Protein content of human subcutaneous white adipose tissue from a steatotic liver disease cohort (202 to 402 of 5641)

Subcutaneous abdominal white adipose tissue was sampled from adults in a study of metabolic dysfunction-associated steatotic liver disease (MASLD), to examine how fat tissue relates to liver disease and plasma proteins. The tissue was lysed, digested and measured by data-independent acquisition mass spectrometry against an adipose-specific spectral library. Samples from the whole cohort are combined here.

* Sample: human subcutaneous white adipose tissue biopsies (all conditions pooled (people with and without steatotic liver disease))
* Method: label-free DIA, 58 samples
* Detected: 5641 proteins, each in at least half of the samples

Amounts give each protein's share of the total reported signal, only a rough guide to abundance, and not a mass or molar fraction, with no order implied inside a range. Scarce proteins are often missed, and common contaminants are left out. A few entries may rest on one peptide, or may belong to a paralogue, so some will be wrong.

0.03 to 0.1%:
Long-chain-fatty-acid--CoA ligase 1 (ACSL1) [P33121]; Actin, aortic smooth muscle (ACTA2) [P62736]; Alpha-actinin-1 (ACTN1) [P12814]; A-kinase anchor protein 12 (AKAP12) [Q02952]; Aldo-keto reductase family 1 member C2 (AKR1C2) [P52895]; Aldo-keto reductase family 1 member C3 (AKR1C3) [P42330]; Aldehyde dehydrogenase 1A1 (ALDH1A1) [P00352]; Protein AMBP (AMBP) [P02760]; Serum amyloid P-component (APCS) [P02743]; Apolipoprotein C-I (APOC1) [P02654]; Apolipoprotein C-II (APOC2) [P02655]; Apolipoprotein D (APOD) [P05090]; Apolipoprotein E (APOE) [P02649]; Argininosuccinate synthase (ASS1) [P00966]; ATP synthase F(1) complex subunit delta, mitochondrial (ATP5F1D) [P30049]; ATP synthase peripheral stalk subunit d, mitochondrial (ATP5PD) [O75947]; Barrier-to-autointegration factor (BANF1) [O75531]; C2 domain-containing protein 2 (C2CD2) [Q9Y426]; Adenylyl cyclase-associated protein 1 (CAP1) [Q01518]; F-actin-capping protein subunit alpha-1 (CAPZA1) [P52907].
Complement factor B (CFB) [P00751]; Clathrin heavy chain 1 (CLTC) [Q00610]; Chymase (CMA1) [P23946]; Collagen alpha-1(XI) chain (COL11A1) [P12107]; Collagen alpha-1(XVIII) chain (COL18A1) [P39060]; Collagen alpha-1(IV) chain (COL4A1) [P02462]; Collagen alpha-1(V) chain (COL5A1) [P20908]; Collagen alpha-2(V) chain (COL5A2) [P05997]; Cytochrome c oxidase subunit 5A, mitochondrial (COX5A) [P20674]; Cytochrome c oxidase subunit 5B, mitochondrial (COX5B) [P10606]; Ceruloplasmin (CP) [P00450]; Mast cell carboxypeptidase A (CPA3) [P15088]; Cysteine-rich protein 1 (CRIP1) [P50238]; Cysteine-rich protein 2 (CRIP2) [P52943]; Cathepsin G (CTSG) [P08311]; Death-associated protein kinase 1 (DAPK1) [P53355]; Putative hydrolase DDAH2 (DDAH2) [O95865]; 2,4-dienoyl-CoA reductase [(3E)-enoyl-CoA-producing], mitochondrial (DECR1) [Q16698]; Dermatopontin (DPT) [Q07507]; Dihydropyrimidinase-related protein 2 (DPYSL2) [Q16555].
Enoyl-CoA hydratase, mitochondrial (ECHS1) [P30084]; Elongation factor 2 (EEF2) [P13639]; EH domain-containing protein 3 (EHD3) [Q9NZN3]; Eukaryotic translation initiation factor 5A-1 (EIF5A) [P63241]; Gamma-enolase (ENO2) [P09104]; Beta-enolase (ENO3) [P13929]; Fumarylacetoacetase (FAH) [P16930]; Fatty acid synthase (FASN) [P49327]; Peptidyl-prolyl cis-trans isomerase FKBP1A (FKBP1A) [P62942]; Filamin-B (FLNB) [O75369]; Ferritin light chain (FTL) [P02792]; Vitamin D-binding protein (GC) [P02774]; Glutaredoxin-1 (GLRX) [P35754]; Guanine nucleotide-binding protein G(i) subunit alpha-1 (GNAI1) [P63096]; Glucose-6-phosphate isomerase (GPI) [P06744]; Glutathione S-transferase omega-1 (GSTO1) [P78417]; Glutathione S-transferase P (GSTP1) [P09211]; Histone H1.2 (H1-2) [P16403]; Histone H1.5 (H1-5) [P16401]; Putative histone H2B type 2-C (H2BC20P/H2BC19P) [Q6DN03].
Hydroxyacyl-coenzyme A dehydrogenase, mitochondrial (HADH) [Q16836]; Trifunctional enzyme subunit alpha, mitochondrial (HADHA) [P40939]; Hemoglobin subunit gamma-2 (HBG2) [P69892]; Heterogeneous nuclear ribonucleoproteins A2/B1 (HNRNPA2B1) [P22626]; Histidine-rich glycoprotein (HRG) [P04196]; Heat shock protein HSP 90-alpha (HSP90AA1) [P07900]; Heat shock-related 70 kDa protein 2 (HSPA2) [P54652]; Endoplasmic reticulum chaperone BiP (HSPA5) [P11021]; Stress-70 protein, mitochondrial (HSPA9) [P38646]; Heat shock protein beta-6 (HSPB6) [O14558]; 60 kDa heat shock protein, mitochondrial (HSPD1) [P10809]; Immunoglobulin kappa variable 3-15 (IGKV3-15) [P01624]; Immunoglobulin kappa variable 3-20 (IGKV3-20) [P01619]; Immunoglobulin kappa variable 4-1 (IGKV4-1) [P06312]; Immunoglobulin lambda-like polypeptide 1 (IGLL1) [P15814]; Immunoglobulin lambda-like polypeptide 5 (IGLL5) [B9A064]; Inter-alpha-trypsin inhibitor heavy chain H4 (ITIH4) [Q14624]; Kininogen-1 (KNG1) [P01042]; LON peptidase N-terminal domain and RING finger protein 1 (LONRF1) [Q17RB8]; Core histone macro-H2A.1 (MACROH2A1) [O75367].
Amine oxidase [flavin-containing] A (MAOA) [P21397]; Microtubule-associated protein 4 (MAP4) [P27816]; Malate dehydrogenase, mitochondrial (MDH2) [P40926]; Myosin-10 (MYH10) [P35580]; Myosin regulatory light polypeptide 9 (MYL9) [P24844]; Nucleoside diphosphate kinase B (NME2) [P22392]; NAD(P)H dehydrogenase [quinone] 1 (NQO1) [P15559]; Phosphoglycerate mutase 1 (PGAM1) [P18669]; Pyruvate kinase PKM (PKM) [P14618]; Plectin (PLEC) [Q15149]; Plasminogen (PLG) [P00747]; Periostin (POSTN) [Q15063]; Inorganic pyrophosphatase (PPA1) [Q15181]; Peptidyl-prolyl cis-trans isomerase B (PPIB) [P23284]; Peroxiredoxin-5, mitochondrial (PRDX5) [P30044]; Peroxiredoxin-like 2A (PRXL2A) [Q9BRX8]; Glycogen phosphorylase, muscle form (PYGM) [P11217]; Ras-related protein Rab-11B (RAB11B) [Q15907]; Ras-related protein Rab-1B (RAB1B) [Q9H0U4]; GTP-binding nuclear protein Ran (RAN) [P62826].
Ras-related protein Rap-1A (RAP1A) [P62834]; Large ribosomal subunit protein eL22 (RPL22) [P35268]; Large ribosomal subunit protein P2 (RPLP2) [P05387]; Ras suppressor protein 1 (RSU1) [Q15404]; Reticulon-4 (RTN4) [Q9NQC3]; Protein S100-A13 (S100A13) [Q99584]; Protein S100-A9 (S100A9) [P06702]; Small COPII coat GTPase SAR1A (SAR1A) [Q9NR31]; Antithrombin-III (SERPINC1) [P01008]; Plasma protease C1 inhibitor (SERPING1) [P05155]; SH3 domain-binding glutamic acid-rich-like protein 3 (SH3BGRL3) [Q9H299]; Extracellular superoxide dismutase [Cu-Zn] (SOD3) [P08294]; Sorbin and SH3 domain-containing protein 1 (SORBS1) [Q9BX66]; Ankyrin repeat domain-containing protein SOWAHA (SOWAHA) [Q2M3V2]; Sperm-associated antigen 17 (SPAG17) [Q6Q759]; Sorcin (SRI) [P30626]; Putative protein FAM10A4 (ST13P4) [Q8IZP2]; Stomatin (STOM) [P27105]; Small ubiquitin-related modifier 3 (SUMO3) [P55854]; Transgelin (TAGLN) [Q01995].
Transaldolase (TALDO1) [P37837]; Talin-1 (TLN1) [Q9Y490]; Thymosin beta-10 (TMSB10) [P63313]; Tensin-1 (TNS1) [Q9HBL0]; Tropomyosin alpha-1 chain (TPM1) [P09493]; Tryptase beta-2 (TPSB2/TPSAB1) [P20231]; Titin (TTN) [Q8WZ42]; Transthyretin (TTR) [P02766]; Tubulin beta-2A chain (TUBB2A) [Q13885]; Tubulin beta-2B chain (TUBB2B) [Q9BVA1]; Ubiquitin-conjugating enzyme E2 N (UBE2N) [P61088]; Ubiquitin-conjugating enzyme E2 variant 1 (UBE2V1) [Q13404]; Ubiquitin carboxyl-terminal hydrolase isozyme L1 (UCHL1) [P09936]; Synaptic vesicle membrane protein VAT-1 homolog (VAT1) [Q99536]; Transitional endoplasmic reticulum ATPase (VCP) [P55072].

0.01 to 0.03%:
Acetyl-CoA acetyltransferase, mitochondrial (ACAT1) [P24752]; Alpha-actinin-4 (ACTN4) [O43707]; Adenylate kinase isoenzyme 1 (AK1) [P00568]; Retinal dehydrogenase 2 (ALDH1A2) [O94788]; Delta-1-pyrroline-5-carboxylate dehydrogenase, mitochondrial (ALDH4A1) [P30038]; Fructose-bisphosphate aldolase C (ALDOC) [P09972]; Annexin A11 (ANXA11) [P50995]; Adipocyte plasma membrane-associated protein (APMAP) [Q9HDC9]; Apolipoprotein B-100 (APOB) [P04114]; Rho GDP-dissociation inhibitor 1 (ARHGDIA) [P52565]; Actin-related protein 2/3 complex subunit 4 (ARPC4) [P59998].
Asporin (ASPN) [Q9BXN1]; Complement C4-A (C4A) [P0C0L4]; Calretinin (CALB2) [P22676]; Calnexin (CANX) [P27824]; Calpastatin (CAST) [P20810]; Complement factor H (CFH) [P08603]; Chloride intracellular channel protein 1 (CLIC1) [O00299]; Clathrin light chain A (CLTA) [P09496]; Coactosin-like protein (COTL1) [Q14019]; Citrate synthase, mitochondrial (CS) [O75390]; Cytochrome b5 (CYB5A) [P00167].
D-dopachrome decarboxylase (DDT) [P30046]; Dihydrolipoyllysine-residue succinyltransferase component of 2-oxoglutarate dehydrogenase complex, mitochondrial (DLST) [P36957]; Dihydropyrimidinase-related protein 4 (DPYSL4) [O14531]; Cytoplasmic dynein 2 heavy chain 1 (DYNC2H1) [Q8NCM8]; Delta(3,5)-Delta(2,4)-dienoyl-CoA isomerase, mitochondrial (ECH1) [Q13011]; Coagulation factor XIII A chain (F13A1) [P00488]; Golgi-associated plant pathogenesis-related protein 1 (GLIPR2) [Q9H4G4]; Glutamate dehydrogenase 1, mitochondrial (GLUD1) [P00367]; Guanine nucleotide-binding protein G(i) subunit alpha-2 (GNAI2) [P04899]; Heterogeneous nuclear ribonucleoprotein K (HNRNPK) [P61978]; Heterogeneous nuclear ribonucleoprotein U (HNRNPU) [Q00839].
LIM and senescent cell antigen-like-containing domain protein 1 (LIMS1) [P48059]; Lamin-B2 (LMNB2) [Q03252]; Myosin-14 (MYH14) [Q7Z406]; Nucleophosmin (NPM1) [P06748]; Nuclear ubiquitous casein and cyclin-dependent kinase substrate 1 (NUCKS1) [Q9H1E3]; Alpha-1-acid glycoprotein 2 (ORM2) [P19652]; Poly(rC)-binding protein 1 (PCBP1) [Q15365]; PDZ and LIM domain protein 1 (PDLIM1) [O00151]; Platelet factor 4 (PF4) [P02776]; 6-phosphogluconate dehydrogenase, decarboxylating (PGD) [P52209]; Phosphoglucomutase-1 (PGM1) [P36871].
Membrane-associated progesterone receptor component 2 (PGRMC2) [O15173]; Pyruvate kinase PKLR (PKLR) [P30613]; Proteasome subunit alpha type-1 (PSMA1) [P25786]; Proteasome activator complex subunit 1 (PSME1) [Q06323]; Glycogen phosphorylase, liver form (PYGL) [P06737]; Large ribosomal subunit protein eL13 (RPL13) [P26373]; Large ribosomal subunit protein uL15 (RPL27A) [P46776]; Small ribosomal subunit protein uS13 (RPS18) [P62269]; Small ribosomal subunit protein eS4, X isoform (RPS4X) [P62701]; Small ribosomal subunit protein uS4 (RPS9) [P46781]; Small ribosomal subunit protein uS2 (RPSA) [P08865].
Serpin H1 (SERPINH1) [P50454]; ADP/ATP translocase 3 (SLC25A6) [P12236]; Alpha-synuclein (SNCA) [P37840]; Spectrin alpha chain, erythrocytic 1 (SPTA1) [P02549]; Spectrin beta chain, erythrocytic (SPTB) [P11277]; Putative protein FAM10A5 (ST13P5) [Q8NFI4]; Transforming growth factor-beta-induced protein ig-h3 (TGFBI) [Q15582]; Tumor protein D54 (TPD52L2) [O43399]; Tubulin beta-6 chain (TUBB6) [Q9BUF5]; Thioredoxin domain-containing protein 5 (TXNDC5) [Q8NBS9]; Non-selective voltage-gated ion channel VDAC1 (VDAC1) [P21796].